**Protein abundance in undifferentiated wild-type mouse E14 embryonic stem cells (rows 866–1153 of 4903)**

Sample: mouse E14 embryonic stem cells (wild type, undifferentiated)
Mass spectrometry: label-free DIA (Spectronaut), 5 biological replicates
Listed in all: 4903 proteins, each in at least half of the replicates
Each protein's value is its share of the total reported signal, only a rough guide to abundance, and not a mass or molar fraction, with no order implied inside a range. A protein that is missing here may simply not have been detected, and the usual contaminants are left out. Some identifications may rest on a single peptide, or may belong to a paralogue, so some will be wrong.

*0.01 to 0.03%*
Abracl Costars family protein ABRACL
Acaa1a 3-ketoacyl-CoA thiolase A, peroxisomal
Acadm Medium-chain specific acyl-CoA dehydrogenase, mitochondrial
Acat2 Acetyl-CoA acetyltransferase, cytosolic
Adk Adenosine kinase
Adsl Adenylosuccinate lyase
Aifm1 Apoptosis-inducing factor 1, mitochondrial
Aldh18a1 Delta-1-pyrroline-5-carboxylate synthase
Anxa6 Annexin A6
Ap1b1 AP-1 complex subunit beta-1
Ap1g1 AP-1 complex subunit gamma-1
Ap2a2 AP-2 complex subunit alpha-2
Ap2m1 AP-2 complex subunit mu
Apmap Adipocyte plasma membrane-associated protein
Arcn1 Coatomer subunit delta
Arglu1 Arginine and glutamate-rich protein 1
Arpc2 Actin-related protein 2/3 complex subunit 2
Atad3a ATPase family AAA domain-containing protein 3A
Atp5mk ATP synthase F(0) complex subunit k, mitochondrial
Atp6v1a V-type proton ATPase catalytic subunit A
Atp6v1f V-type proton ATPase subunit F
Bola2 BolA-like protein 2
Bop1 Ribosome biogenesis protein BOP1
Bsg Basigin
Btf3l4 Transcription factor BTF3 homolog 4
Cap1 Adenylyl cyclase-associated protein 1
Cars1 Cysteine--tRNA ligase, cytoplasmic
Cbr1 Carbonyl reductase [NADPH] 1
Cbr3 Carbonyl reductase [NADPH] 3
Cbx1 Chromobox protein homolog 1
Cdc73 Parafibromin
Cggbp1 CGG triplet repeat-binding protein 1
Chtf8 Chromosome transmission fidelity protein 8 homolog
Ckap4 Cytoskeleton-associated protein 4
Clns1a Methylosome subunit pICln
Cndp2 Cytosolic non-specific dipeptidase
Cnot1 CCR4-NOT transcription complex subunit 1
Cnpy2 Protein canopy homolog 2
Copa Coatomer subunit alpha
Copb2 Coatomer subunit beta'
Cops3 COP9 signalosome complex subunit 3
Cops4 COP9 signalosome complex subunit 4
Copz1 Coatomer subunit zeta-1
Coro1c Coronin-1C
Cotl1 Coactosin-like protein
Cox17 Cytochrome c oxidase copper chaperone
Cpsf4 Cleavage and polyadenylation specificity factor subunit 4
Ctnnbl1 Beta-catenin-like protein 1
Ctnnd1 Catenin delta-1
Ctps1 CTP synthase 1
Ctsd Cathepsin D
Cttn Src substrate cortactin
Cyb5a Cytochrome b5
Cyc1 Cytochrome c1, heme protein, mitochondrial
Dazap1 DAZ-associated protein 1
Dcps m7GpppX diphosphatase
Ddx42 ATP-dependent RNA helicase DDX42
Ddx46 Probable ATP-dependent RNA helicase DDX46
Ddx47 Probable ATP-dependent RNA helicase DDX47
Dhfr Dihydrofolate reductase
Dnajc2 DnaJ homolog subfamily C member 2
Dnajc9 DnaJ homolog subfamily C member 9
Dnmt1 DNA (cytosine-5)-methyltransferase 1
Dnmt3a DNA (cytosine-5)-methyltransferase 3A
Dnpep Aspartyl aminopeptidase
Dnttip2 Deoxynucleotidyltransferase terminal-interacting protein 2
Dpp3 Dipeptidyl peptidase 3
Dync1h1 Cytoplasmic dynein 1 heavy chain 1
Dync1li1 Cytoplasmic dynein 1 light intermediate chain 1
Dynll2 Dynein light chain 2, cytoplasmic
Edc4 Enhancer of mRNA-decapping protein 4
Edf1 Endothelial differentiation-related factor 1
Eed Polycomb protein EED
Eif1b Eukaryotic translation initiation factor 1b
Eif4g2 Eukaryotic translation initiation factor 4 gamma 2
Eif5 Eukaryotic translation initiation factor 5
Eif5b Eukaryotic translation initiation factor 5B
Emc8 ER membrane protein complex subunit 8
Emg1 Ribosomal RNA small subunit methyltransferase NEP1
Enah Protein enabled homolog
Fastkd5 FAST kinase domain-containing protein 5, mitochondrial
Ftl1 Ferritin light chain 1
Ftsj3 pre-rRNA 2'-O-ribose RNA methyltransferase FTSJ3
Gabarapl2 Gamma-aminobutyric acid receptor-associated protein-like 2
Galk1 Galactokinase
Gatad2a Transcriptional repressor p66 alpha
Gclm Glutamate--cysteine ligase regulatory subunit
Glod4 Glyoxalase domain-containing protein 4
Gnpda1 Glucosamine-6-phosphate deaminase 1
Gpx1 Glutathione peroxidase 1
Grb10 Growth factor receptor-bound protein 10
Gsto1 Glutathione S-transferase omega-1
Gtf2i General transcription factor II-I
Hadh Hydroxyacyl-coenzyme A dehydrogenase, mitochondrial
Hadha Trifunctional enzyme subunit alpha, mitochondrial
Hcfc1 Host cell factor 1
Hdgfl2 Hepatoma-derived growth factor-related protein 2
Heatr3 HEAT repeat-containing protein 3
Hmox1 Heme oxygenase 1
Hpf1 Histone PARylation factor 1
Hsd17b4 Peroxisomal multifunctional enzyme type 2
Hspa14 Heat shock 70 kDa protein 14
Hspa4l Heat shock 70 kDa protein 4L
Hyou1 Hypoxia up-regulated protein 1
Ide Insulin-degrading enzyme
Idi1 Isopentenyl-diphosphate Delta-isomerase 1
Igf2r Cation-independent mannose-6-phosphate receptor
Immt MICOS complex subunit Mic60
Impa1 Inositol monophosphatase 1
Ipo9 Importin-9
Itpa Inosine triphosphate pyrophosphatase
Itpk1 Inositol-tetrakisphosphate 1-kinase
Kif23 Kinesin-like protein KIF23
Kif5b Kinesin-1 heavy chain
Klc4 Kinesin light chain 4
Krr1 KRR1 small subunit processome component homolog
Larp4 La-related protein 4
Lars2 Probable leucine--tRNA ligase, mitochondrial
Lonp1 Lon protease homolog, mitochondrial
Lsm2 U6 snRNA-associated Sm-like protein LSm2
Lsm4 U6 snRNA-associated Sm-like protein LSm4
Lsm8 U6 snRNA-associated Sm-like protein LSm8
Lta4h Leukotriene A-4 hydrolase
Luc7l2 Putative RNA-binding protein Luc7-like 2
Macf1 Microtubule-actin cross-linking factor 1, isoforms 1/2/3/4
Map4 Microtubule-associated protein 4
Mars1 Methionine--tRNA ligase, cytoplasmic
Mbd3 Methyl-CpG-binding domain protein 3
Msn Moesin
Mtch2 Mitochondrial carrier homolog 2
Mtdh Protein LYRIC
Myef2 Myelin expression factor 2
Myg1 MYG1 exonuclease
Myh10 Myosin-10
Myh9 Myosin-9
Mylk Myosin light chain kinase, smooth muscle
Naa50 N-alpha-acetyltransferase 50
Nap1l4 Nucleosome assembly protein 1-like 4
Napa Alpha-soluble NSF attachment protein
Ndufs1 NADH-ubiquinone oxidoreductase 75 kDa subunit, mitochondrial
Nedd8 Ubiquitin-like protein NEDD8
Nhp2 H/ACA ribonucleoprotein complex subunit 2
Nifk MKI67 FHA domain-interacting nucleolar phosphoprotein
Nit2 Omega-amidase NIT2
Nmt1 Glycylpeptide N-tetradecanoyltransferase 1
Noc2l Nucleolar complex protein 2 homolog
Nol9 Polynucleotide 5'-hydroxyl-kinase NOL9
Nop16 Nucleolar protein 16
Nqo1 NAD(P)H dehydrogenase [quinone] 1
Nsd1 Histone-lysine N-methyltransferase, H3 lysine-36 specific
Nudt12 NAD-capped RNA hydrolase NUDT12
Nudt5 ADP-sugar pyrophosphatase
Nup107 Nuclear pore complex protein Nup107
Nup155 Nuclear pore complex protein Nup155
Nup50 Nuclear pore complex protein Nup50
Nup54 Nuclear pore complex protein Nup54
Nup98 Nuclear pore complex protein Nup98-Nup96
Nxf1 Nuclear RNA export factor 1
Oat Ornithine aminotransferase, mitochondrial
Ogdh 2-oxoglutarate dehydrogenase complex component E1
Otub1 Ubiquitin thioesterase OTUB1
Oxsr1 Serine/threonine-protein kinase OSR1
Pbdc1 Protein PBDC1
Pbrm1 Protein polybromo-1
Pcnp PEST proteolytic signal-containing nuclear protein
Pelp1 Proline-, glutamic acid- and leucine-rich protein 1
Pfdn2 Prefoldin subunit 2
Pfdn6 Prefoldin subunit 6
Pin1 Peptidyl-prolyl cis-trans isomerase NIMA-interacting 1
Pmpcb Mitochondrial-processing peptidase subunit beta
Pold1 DNA polymerase delta catalytic subunit
Polr2b DNA-directed RNA polymerase II subunit RPB2
Polr2e DNA-directed RNA polymerases I, II, and III subunit RPABC1
Pou5f1 POU domain, class 5, transcription factor 1
Ppp1cc Serine/threonine-protein phosphatase PP1-gamma catalytic subunit
Pqbp1 Polyglutamine-binding protein 1
Prpf3 U4/U6 small nuclear ribonucleoprotein Prp3
Prpf31 U4/U6 small nuclear ribonucleoprotein Prp31
Prpf6 Pre-mRNA-processing factor 6
Prpsap2 Phosphoribosyl pyrophosphate synthase-associated protein 2
Prrc2c Protein PRRC2C
Psap Prosaposin
Psmb3 Proteasome subunit beta type-3
Pspc1 Paraspeckle component 1
Ptrh2 Peptidyl-tRNA hydrolase 2, mitochondrial
Pum3 Pumilio homolog 3
Pwp2 Periodic tryptophan protein 2 homolog
Pycr2 Pyrroline-5-carboxylate reductase 2
Pym1 Partner of Y14 and mago
Qki KH domain-containing RNA-binding protein QKI
Rab18 Ras-related protein Rab-18
Rab5c Ras-related protein Rab-5C
Rac1 Ras-related C3 botulinum toxin substrate 1
Rae1 mRNA export factor
Ranbp2 E3 SUMO-protein ligase RanBP2
Rbbp7 Histone-binding protein RBBP7
Rbm25 RNA-binding protein 25
Rbmxl1 RNA binding motif protein, X-linked-like-1
Rbpj Recombining binding protein suppressor of hairless
Rbpms RNA-binding protein with multiple splicing
Rcl1 RNA 3'-terminal phosphate cyclase-like protein
Rfc2 Replication factor C subunit 2
Rfc5 Replication factor C subunit 5
Ripor2 Rho family-interacting cell polarization regulator 2
Rnmt mRNA cap guanine-N(7) methyltransferase
Rpa3 Replication protein A 14 kDa subunit
Rrm2 Ribonucleoside-diphosphate reductase subunit M2
Rrp12 RRP12-like protein
Rrp1b Ribosomal RNA processing protein 1 homolog B
Rrp9 U3 small nucleolar RNA-interacting protein 2
Rtcb RNA-splicing ligase RtcB homolog
Sart3 Spliceosome associated factor 3, U4/U6 recycling protein
Sec61a1 Protein transport protein Sec61 subunit alpha isoform 1
Senp3 Sentrin-specific protease 3
Septin3 Neuronal-specific septin-3
Serpinh1 Serpin H1
Sf1 Splicing factor 1
Sf3a3 Splicing factor 3A subunit 3
Sf3b6 Splicing factor 3B subunit 6
Sgta Small glutamine-rich tetratricopeptide repeat-containing protein alpha
Sh3bgrl3 SH3 domain-binding glutamic acid-rich-like protein 3
Sh3gl1 Endophilin-A2
Slc25a13 Electrogenic aspartate/glutamate antiporter SLC25A13, mitochondrial
Slc29a1 Equilibrative nucleoside transporter 1
Slc7a5 Large neutral amino acids transporter small subunit 1
Smarca4 SWI/SNF-related matrix-associated actin-dependent regulator of chromatin subfamily A member 4
Smarcd1 SWI/SNF-related matrix-associated actin-dependent regulator of chromatin subfamily D member 1
Smc1a Structural maintenance of chromosomes protein 1A
Smc2 Structural maintenance of chromosomes protein 2
Smc3 Structural maintenance of chromosomes protein 3
Smc4 Structural maintenance of chromosomes protein 4
Smu1 WD40 repeat-containing protein SMU1
Snrnp200 U5 small nuclear ribonucleoprotein 200 kDa helicase
Snrnp40 U5 small nuclear ribonucleoprotein 40 kDa protein
Snrpb2 U2 small nuclear ribonucleoprotein B''
Snw1 SNW domain-containing protein 1
Son Protein SON
Sptan1 Spectrin alpha chain, non-erythrocytic 1
Sptbn1 Spectrin beta chain, non-erythrocytic 1
Srp14 Signal recognition particle 14 kDa protein
Srpk1 SRSF protein kinase 1
Srrm1 Serine/arginine repetitive matrix protein 1
Srsf10 Serine/arginine-rich splicing factor 10
Srsf5 Serine/arginine-rich splicing factor 5
Srsf9 Serine/arginine-rich splicing factor 9
Strap Serine-threonine kinase receptor-associated protein
Sucla2 Succinate--CoA ligase [ADP-forming] subunit beta, mitochondrial
Tbca Tubulin-specific chaperone A
Tbcb Tubulin-folding cofactor B
Tcerg1 Transcription elongation regulator 1
Thop1 Thimet oligopeptidase
Tmed9 Transmembrane emp24 domain-containing protein 9
Tmem131 Transmembrane protein 131
Tnpo3 Transportin-3
Tomm34 Mitochondrial import receptor subunit TOM34
Tomm70 Mitochondrial import receptor subunit TOM70
Tpd52l2 Tumor protein D54
Tra2a Transformer-2 protein homolog alpha
Trip13 Pachytene checkpoint protein 2 homolog
Tsr1 Pre-rRNA-processing protein TSR1 homolog
Twf1 Twinfilin-1
Tyms Thymidylate synthase
Ubap2 Ubiquitin-associated protein 2
Ubap2l Ubiquitin-associated protein 2-like
Ube2l3 Ubiquitin-conjugating enzyme E2 L3
Ube2m NEDD8-conjugating enzyme Ubc12
Ubl7 Ubiquitin-like protein 7
Uchl1 Ubiquitin carboxyl-terminal hydrolase isozyme L1
Uqcrb Cytochrome b-c1 complex subunit 7
Uqcrfs1 Cytochrome b-c1 complex subunit Rieske, mitochondrial
Uqcrq Cytochrome b-c1 complex subunit 8
Usp14 Ubiquitin carboxyl-terminal hydrolase 14
Usp7 Ubiquitin carboxyl-terminal hydrolase 7
Utp18 U3 small nucleolar RNA-associated protein 18 homolog
Utp20 Small subunit processome component 20 homolog
Vps29 Vacuolar protein sorting-associated protein 29
Vps4b Vacuolar protein sorting-associated protein 4B
Wars1 Tryptophan--tRNA ligase, cytoplasmic
Wdr12 Ribosome biogenesis protein WDR12
Wdr18 WD repeat-containing protein 18
Wdr5 WD repeat-containing protein 5
Xpnpep1 Xaa-Pro aminopeptidase 1
Xrcc5 X-ray repair cross-complementing protein 5
Xylb Xylulose kinase
Ybx3 Y-box-binding protein 3
Ythdf3 YTH domain-containing family protein 3
Zc3h13 Zinc finger CCCH domain-containing protein 13
Znrd2 Protein ZNRD2